**Daphnia magna Eukaryotic translation initiation factor 5 (EOG090X05QT) [A0A0P5S6S0]**

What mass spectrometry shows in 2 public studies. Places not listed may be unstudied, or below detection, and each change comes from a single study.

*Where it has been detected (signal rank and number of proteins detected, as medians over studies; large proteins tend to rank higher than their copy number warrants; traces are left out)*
whole organism: rank 1100 of 2300 (1 study)
gut: rank 1600 of 5000 (1 study)
whole body: rank 1600 of 4400 (1 study)